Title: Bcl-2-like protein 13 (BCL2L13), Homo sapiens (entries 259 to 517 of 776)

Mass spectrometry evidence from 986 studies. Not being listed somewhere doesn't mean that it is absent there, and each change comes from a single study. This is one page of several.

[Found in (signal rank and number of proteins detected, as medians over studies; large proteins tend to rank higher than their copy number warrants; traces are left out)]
- Huh7 xenograft tumor (Homo sapiens with Mus musculus)  rank 1900 of 4400 (1 study)
- glioblastoma stem cells  rank 1600 of 2900 (2 studies, 900 to 2300)
- blood platelets  rank 1800 of 3700 (2 studies, 1600 to 2000)
- SK-N-BE(2) cells  rank 2400 of 6600 (2 studies, 2100 to 2700)
- NCI-H1568 cells  rank 2500 of 7200 (1 study)
- olfactory bulb  rank 1500 of 2700 (1 study)
- OCI-AML2 cells  rank 2100 of 5200 (2 studies, 1800 to 2500)
- skin  rank 2000 of 4700 (5 studies, 1600 to 3200)
- testis  rank 2200 of 5700 (1 study)
- head and neck squamous cell carcinoma tumor  rank 2800 of 9200 (1 study)
- double-positive cells  rank 2200 of 5800 (1 study)
- brain endothelial cells  rank 2700 of 8500 (1 study)
- NCI-H1975 cells  rank 2200 of 5500 (2 studies, 1100 to 3300)
- cardiac microtissue  rank 1700 of 3300 (1 study)
- astrocytes  rank 2000 of 4800 (2 studies, 1800 to 2300)
- lung tumor  rank 2400 of 6600 (3 studies, 1600 to 4300)
- SK-N-BE(2) cells (Homo sapiens with Human alphaherpesvirus 3)  rank 2200 of 5600 (1 study)
- Kasumi-1 cells  rank 2000 of 4500 (3 studies, 1800 to 2400)
- Huh-7 Lunet cells  rank 1500 of 2700 (1 study)
- jejunal mucosa  rank 2400 of 6400 (1 study)
- NALM-6 cells  rank 2700 of 8100 (1 study)
- stem cell-derived cardiomyocyte aggregates  rank 1900 of 4000 (1 study)
- keratinocytes  rank 1900 of 4100 (4 studies, 1200 to 2200)
- BT-474 cells  rank 2400 of 6100 (3 studies, 2100 to 3000)
- meningioma  rank 1400 of 2100 (1 study)
- H460 cells  rank 2100 of 4800 (2 studies, 1700 to 2500)
- hepatocyte-like cells  rank 1700 of 3300 (1 study)
- coronary artery endothelial cells  rank 1900 of 3900 (4 studies, 1200 to 2300)
- iPSC-derived myoblasts  rank 2300 of 5700 (1 study)
- RPE1 cells  rank 2100 of 4600 (3 studies, 2000 to 2800)
- bone marrow plasma cells  rank 1900 of 3900 (1 study)
- SKM-1 cells  rank 2400 of 6000 (1 study)
- LS1034 cells  rank 2700 of 7900 (1 study)
- cerebellum  rank 1700 of 3300 (3 studies, 1600 to 2700)
- HEK293T cells (Homo sapiens with Severe acute respiratory syndrome coronavirus 2)  rank 2200 of 5200 (1 study)
- Tig120 fibroblasts  rank 1800 of 3500 (1 study)
- memory T cells  rank 2300 of 5500 (1 study)
- exocrine pancreas  rank 2400 of 5800 (2 studies, 2000 to 2800)
- BT-20 cells  rank 2400 of 6000 (2 studies, 1600 to 3300)
- dermal fibroblasts  rank 2300 of 5400 (6 studies, 700 to 2700)
- HEL92.1.7 cells  rank 2400 of 5800 (1 study)
- MEG-01 cells  rank 2700 of 7300 (2 studies, 2300 to 3100)
- frontal cortex  rank 2000 of 3900 (4 studies, 800 to 2500)
- RKO cells  rank 2600 of 7000 (5 studies, 1400 to 3600)
- glioma stem cells  rank 2600 of 7000 (3 studies, 2200 to 2900)
- amnion  rank 1400 of 2100 (1 study)
- fibroblasts (Homo sapiens with Human betaherpesvirus 5)  rank 2600 of 6900 (1 study)
- fibroblasts (Homo sapiens with human cytomegalovirus)  rank 2600 of 6600 (1 study)
- coronary artery smooth muscle cells  rank 1900 of 3600 (2 studies, 1700 to 2100)
- EOL-1 cells  rank 2400 of 5900 (1 study)
- gastric cancer cell lines  rank 2700 of 7500 (1 study)
- Mono-Mac-6 cells  rank 2400 of 6000 (1 study)
- monocytes (Homo sapiens with Zika virus)  rank 1700 of 2800 (1 study)
- medulloblastoma  rank 2800 of 7700 (2 studies, 820 to 4700)
- craniopharyngioma  rank 1900 of 3600 (1 study)
- prostate cancer organoids  rank 2700 of 7100 (1 study)
- dermal microvascular endothelial cells  rank 2600 of 6700 (2 studies, 2400 to 2800)
- CD4+ T cells  rank 2800 of 7700 (2 studies, 2500 to 3100)
- pancreatic duct-like organoids  rank 2100 of 4200 (1 study)
- pancreatic neuroendocrine neoplasm  rank 2700 of 7000 (1 study)
- teratoma  rank 1900 of 3400 (1 study)
- ML-2 cells  rank 2400 of 5800 (1 study)
- MOLT-4 cells  rank 2500 of 6100 (1 study)
- medulla oblongata  rank 1700 of 2900 (1 study)
- Ewing sarcoma xenograft tumors (Homo sapiens with Mus musculus)  rank 2400 of 5600 (1 study)
- U2OS cells  rank 2600 of 6400 (15 studies, middle half 2300 to 3300)
- A2780 cells  rank 2800 of 7300 (3 studies, 2700 to 3400)
- cancer-associated fibroblasts  rank 2700 of 6700 (2 studies, 2000 to 3400)
- SCC61 cells  rank 1900 of 3300 (1 study)
- AC16 cells  rank 2600 of 6500 (2 studies, 2400 to 2800)
- SQ20B cells  rank 1900 of 3200 (1 study)
- peripheral blood leukocytes  rank 2100 of 4100 (1 study)
- bronchial epithelial cells (Homo sapiens with Severe acute respiratory syndrome-related coronavirus)  rank 2400 of 5400 (1 study)
- breast tumor  rank 2200 of 4600 (5 studies, 1700 to 3500)
- bone marrow mesenchymal progenitor cells  rank 1900 of 3500 (1 study)
- telencephalic organoids  rank 2500 of 5900 (1 study)
- podocytes  rank 1600 of 2400 (1 study)
- CD34+ bone marrow cells  rank 2100 of 4100 (1 study)
- A549 cells (Homo sapiens with Influenza A virus)  rank 2800 of 7100 (4 studies, 1500 to 2900)
- lung  rank 2500 of 5800 (5 studies, 1600 to 2700)
- PNT1A cells  rank 2400 of 5300 (1 study)
- SET-2 cells  rank 2600 of 5900 (1 study)
- induced neurons  rank 2900 of 7600 (3 studies, 2000 to 3600)
- germinal vesicle oocytes  rank 2600 of 6000 (1 study)
- bronchial epithelial cells (Homo sapiens with Severe acute respiratory syndrome coronavirus 2)  rank 2400 of 5400 (1 study)
- pancreatic stellate cells  rank 2200 of 4200 (1 study)
- iPSC-derived dopaminergic neurons  rank 3100 of 8800 (1 study)
- PSN1 cells  rank 3200 of 8900 (1 study)
- Huh1 cells  rank 2600 of 5900 (2 studies, 1700 to 3500)
- colon cancer cells  rank 2600 of 6100 (1 study)
- MM6 cells  rank 2600 of 5900 (1 study)
- cytotrophoblast progenitor cells  rank 1800 of 2900 (1 study)
- THP-1 cells  rank 2400 of 5100 (15 studies, middle half 2000 to 3000)
- Capan-2 cells  rank 2400 of 4900 (1 study)
- gingival fibroblasts (Homo sapiens with Human alphaherpesvirus 1)  rank 2400 of 5200 (1 study)
- hepatic stellate cells  rank 2700 of 6400 (1 study)
- HCT116 cells  rank 2600 of 5900 (26 studies, middle half 2000 to 3200)
- pancreatic tumor  rank 3100 of 8200 (2 studies, 2900 to 3300)
- T24 cells  rank 3000 of 7700 (2 studies, 2500 to 3500)
- hippocampus  rank 2400 of 4800 (1 study)
- HT-1080 cells  rank 2400 of 5000 (5 studies, 2000 to 2600)
- PC-3 cells  rank 2800 of 6900 (7 studies, 1600 to 4000)
- HEK293T cells  rank 2600 of 5800 (31 studies, middle half 2100 to 3200)
- BT-549 cells  rank 2900 of 7200 (2 studies, 2800 to 3100)
- 293T cells  rank 3000 of 7600 (1 study)
- macrophages  rank 2100 of 3600 (2 studies, 1900 to 2300)
- WM-266-4 cells  rank 1700 of 2500 (1 study)
- 22Rv1 cells  rank 2700 of 6000 (5 studies, 2200 to 3400)
- platelets  rank 2000 of 3300 (2 studies, 1900 to 2100)
- NCI-H660 cells  rank 3400 of 9500 (1 study)
- osteosarcoma cells  rank 2900 of 7100 (1 study)
- MM.1S cells  rank 2800 of 6400 (6 studies, 1300 to 4800)
- Jurkat cells  rank 3000 of 7100 (10 studies, middle half 2600 to 3800)
- ME-1 cells  rank 2700 of 5800 (1 study)
- intestinal epithelial cell monolayers  rank 2600 of 5500 (1 study)
- iPSC-derived neurons  rank 2900 of 6900 (5 studies, 1600 to 5000)
- metastatic pancreatic ductal adenocarcinoma tumor  rank 2900 of 7000 (1 study)
- HEK293 cells  rank 3000 of 7100 (30 studies, middle half 2500 to 3900)
- fibroblasts  rank 3000 of 7000 (4 studies, 2800 to 3000)
- cerebral cortex  rank 2600 of 5500 (4 studies, 1500 to 3500)
- MDA-MB-468 cells  rank 3300 of 8800 (2 studies, 2900 to 3800)
- HMEC-1 cells  rank 2000 of 3300 (1 study)
- A549 cells  rank 2900 of 6500 (23 studies, middle half 2500 to 3100)
- cultured cancer cells  rank 3200 of 8300 (1 study)
- 293T cells (Homo sapiens with Severe acute respiratory syndrome coronavirus 2)  rank 3100 of 7600 (1 study)
- fibroblasts (Homo sapiens with Murine respirovirus)  rank 3000 of 7300 (1 study)
- mesangial cells  rank 2900 of 6800 (1 study)
- trophoblast stem cells  rank 2600 of 5200 (2 studies, 1600 to 3600)
- CD34+ hematopoietic stem/progenitor cells  rank 3000 of 7000 (1 study)
- giant cell tumor of bone cells  rank 3000 of 7000 (1 study)
- regulatory T cells  rank 2000 of 3100 (1 study)
- thyroid gland  rank 2300 of 4100 (2 studies, 1800 to 2800)
- OE19 cells  rank 2000 of 3200 (1 study)
- Merkel cell carcinoma xenograft tumor (Homo sapiens with Mus musculus)  rank 3700 of 11000 (1 study)
- brainstem  rank 2300 of 4000 (1 study)
- trophectoderm stem cells  rank 2000 of 3000 (1 study)
- prostate cancer cells  rank 3300 of 8400 (2 studies, 2900 to 3800)
- colon submucosa/wall  rank 2000 of 3000 (1 study)
- CD3+ T cells  rank 2000 of 3100 (1 study)
- occipital cortex  rank 2200 of 3800 (1 study)
- KURAMOCHI cells  rank 2600 of 5100 (1 study)
- HaCaT cells (Homo sapiens with Human alphaherpesvirus 1)  rank 2800 of 5800 (1 study)
- A375 cells  rank 2800 of 6000 (10 studies, middle half 2400 to 3600)
- iPSC-derived cardiac cells  rank 3000 of 6800 (1 study)
- JHOC-5 cells  rank 3000 of 6900 (2 studies, 2800 to 3300)
- HMy2.C1R cells  rank 3200 of 7700 (1 study)
- MCF7 and T47D cells  rank 3200 of 7400 (1 study)
- NIH:OVCAR-3 cells  rank 2600 of 4900 (1 study)
- Caco-2 cells (Homo sapiens with Severe acute respiratory syndrome coronavirus 2)  rank 2600 of 5100 (4 studies, 1800 to 3000)
- HSMM-C3 cells  rank 2400 of 4100 (1 study)
- A549 cells (Homo sapiens with Human adenovirus C serotype 5)  rank 2700 of 5600 (1 study)
- hippocampal graft (Homo sapiens with Mus musculus)  rank 3200 of 7600 (1 study)
- circulating osteoprogenitor cells  rank 2000 of 2900 (1 study)
- JeKo-1 cells  rank 2700 of 5500 (1 study)
- bone marrow stromal stem cells  rank 2200 of 3700 (1 study)
- urothelial tumor cells  rank 2200 of 3700 (1 study)
- KM12 cells  rank 2700 of 5500 (2 studies, 2700 to 2800)
- RS4;11 cells  rank 2800 of 5800 (1 study)
- MCF7 cells  rank 3100 of 7200 (13 studies, middle half 2800 to 3700)
- A431 cells  rank 3300 of 7900 (3 studies, 2100 to 4100)
- conventional CD4+ T cells  rank 2000 of 3000 (1 study)
- iPSC-derived midbrain dopaminergic neurons  rank 3100 of 6800 (2 studies, 2700 to 3400)
- SiHa cells (Homo sapiens with Human papillomavirus type 16)  rank 2300 of 3900 (1 study)
- A549-hACE2 cells  rank 3000 of 6700 (1 study)
- low-density neutrophils  rank 2100 of 3200 (1 study)
- SNU-C5 cells (Homo sapiens with Escherichia coli)  rank 3600 of 9100 (1 study)
- WaGa cells (Homo sapiens with Merkel cell polyomavirus)  rank 2400 of 4200 (1 study)
- tonsil  rank 2600 of 5000 (1 study)
- OE33 cells  rank 2500 of 4600 (2 studies, 1900 to 3100)
- umbilical vein endothelial cells  rank 2900 of 5900 (3 studies, 2600 to 3100)
- SCC13 cells  rank 2500 of 4400 (1 study)
- OCI-AML5 cells  rank 2900 of 5900 (1 study)
- urothelial tumoroids  rank 2300 of 3800 (1 study)
- THP-1 cells (Homo sapiens with Mycobacterium marinum)  rank 2100 of 3100 (1 study)
- melanoma  rank 3200 of 7300 (3 studies, 1900 to 3600)
- KG-1 cells  rank 2900 of 6000 (1 study)
- 1321N1 cells  rank 3900 of 11000 (1 study)
- SW1990 cells  rank 3200 of 7000 (1 study)
- jejunal enteroids  rank 3100 of 6700 (1 study)
- bone marrow mesenchymal stem cells  rank 3200 of 7100 (1 study)
- A549-hACE2 cells (Homo sapiens with Severe acute respiratory syndrome coronavirus 2)  rank 3100 of 6700 (1 study)
- AsPC-1 cells  rank 2800 of 5300 (2 studies, 2600 to 3000)
- SD-1 cells  rank 2900 of 5700 (1 study)
- colon goblet cells  rank 3100 of 6800 (1 study)
- TEX cells  rank 3200 of 6800 (1 study)
- HL-60 cells  rank 2900 of 5500 (2 studies, 2300 to 3400)
- 2102Ep cells  rank 2200 of 3200 (1 study)
- colon mucosa  rank 2200 of 3300 (3 studies, 1700 to 3000)
- SNU-423 cells  rank 3100 of 6600 (1 study)
- iPSC-derived cardiomyocyte differentiation culture  rank 2500 of 4400 (1 study)
- SUM159PT cells  rank 2900 of 5600 (3 studies, 2400 to 3300)
- DAOY cells  rank 3000 of 5900 (2 studies, 1900 to 4100)
- foreskin fibroblasts  rank 2800 of 5100 (2 studies, 2000 to 3500)
- A549-ACE2 cells (Homo sapiens with Severe acute respiratory syndrome coronavirus 2)  rank 2900 of 5700 (3 studies, 2900 to 3100)
- NB4 cells  rank 2700 of 4900 (2 studies, 2600 to 2800)
- colon  rank 2700 of 4800 (3 studies)
- SNU-C5 cells  rank 3500 of 8000 (1 study)
- SH-SY5Y cells  rank 3500 of 8100 (8 studies, middle half 3000 to 3900)
- Panc-1 cells  rank 3200 of 6600 (5 studies, 1800 to 4200)
- prostate  rank 2700 of 4700 (2 studies, 1400 to 3900)
- Caco-2 cells  rank 2800 of 5200 (5 studies, 1600 to 3400)
- MDA-MB-231 cells  rank 3100 of 6400 (15 studies, middle half 2800 to 3700)
- A549-ACE2 cells (Homo sapiens with Severe acute respiratory syndrome-related coronavirus)  rank 3000 of 5700 (1 study)
- A549-ACE2 cells  rank 3000 of 5700 (3 studies, 2700 to 3200)
- KG-1a cells  rank 3100 of 6000 (1 study)
- Flp-In T-REx 293 cells  rank 3600 of 8300 (1 study)
- CD8+ CAR-T cells  rank 3200 of 6400 (1 study)
- PEO1 cells  rank 3100 of 6300 (1 study)
- T47D cells  rank 2400 of 3800 (5 studies, 1500 to 4000)
- SW480 cells  rank 3500 of 7900 (5 studies, 3000 to 4400)
- LP-1 cells  rank 3600 of 8100 (1 study)
- U937 cells  rank 3000 of 5800 (5 studies, 1800 to 3600)
- skin-derived mast cells  rank 2600 of 4100 (1 study)
- lentoid bodies  rank 3700 of 8700 (1 study)
- carotid atherosclerotic plaque  rank 2700 of 4400 (1 study)
- OECM-1 cells  rank 3300 of 6700 (1 study)
- A673 cells  rank 3100 of 5900 (2 studies, 2800 to 3400)
- synovial membrane  rank 3400 of 7000 (1 study)
- temporal lobe  rank 2500 of 3800 (1 study)
- H4 neuroglioma cells  rank 2400 of 3500 (1 study)
- embryoid bodies  rank 4000 of 9500 (1 study)
- PLB-985 cells  rank 3100 of 5900 (1 study)
- enteroids  rank 3300 of 6300 (1 study)
- brain organoids (Homo sapiens with Oropouche virus)  rank 3000 of 5200 (1 study)
- N/TERT keratinocytes  rank 2800 of 4700 (1 study)
- ovarian clear cell carcinoma cells  rank 3200 of 6100 (1 study)
- A1847 cells  rank 2800 of 4400 (1 study)
- THP-1 cells (Homo sapiens with Semliki Forest virus)  rank 2900 of 4900 (1 study)
- brain microvascular endothelial cells  rank 3000 of 5300 (3 studies, 2000 to 3100)
- OCI-Ly1 cells  rank 3700 of 7900 (1 study)
- neuroblastoma cells  rank 2600 of 3800 (1 study)
- T2 cells  rank 2900 of 4700 (1 study)
- SK-OV-3 cells  rank 2900 of 4800 (3 studies, 1600 to 3200)
- HepG2 cells  rank 3700 of 7800 (11 studies, middle half 3000 to 4400)
- NT2-D1 cells  rank 2900 of 4800 (1 study)
- esophagus  rank 2700 of 3900 (2 studies, 1200 to 4100)
- liver sinusoidal endothelial cells  rank 3500 of 6800 (1 study)
- osteoblasts  rank 3600 of 7100 (1 study)
- LS180 cells  rank 4400 of 11000 (1 study)
- dermal lymphatic endothelial cells  rank 2900 of 4600 (1 study)
- monocyte-derived mature dendritic cells  rank 2700 of 3900 (1 study)
- liver metastasis  rank 3600 of 7000 (1 study)
- HAP1 cells  rank 3600 of 7100 (9 studies, middle half 2800 to 4000)
- HBEC3-KT cells  rank 2900 of 4600 (1 study)
- OVCAR-8 cells  rank 3400 of 6300 (2 studies, 2700 to 4100)
- HPNE cells  rank 3000 of 4900 (1 study)
- U251 cells  rank 3500 of 6600 (2 studies, 3300 to 3700)
- cancer cell lines  rank 3600 of 6900 (2 studies, 2500 to 4700)
- MUTZ-3 cells  rank 2800 of 4200 (1 study)
- CA1 region of hippocampus  rank 3100 of 5300 (1 study)
- SKOV3-IP1 cells  rank 3400 of 6300 (1 study)
- renal proximal tubular epithelial cells  rank 3700 of 7500 (1 study)
- renal proximal tubular epithelial cells (Homo sapiens with BK polyomavirus)  rank 3700 of 7500 (1 study)
- CD4+ CAR-T cells  rank 3100 of 5100 (1 study)
- HPAF-II cells  rank 3000 of 4900 (1 study)
- OKF6/TERT1 cells  rank 2800 of 4100 (1 study)
- EA.hy926 cells  rank 3900 of 7900 (2 studies, 3700 to 4000)
- urothelial cells (Homo sapiens with BK polyomavirus)  rank 3800 of 7500 (1 study)
- KBM-7 cells  rank 3800 of 7500 (1 study)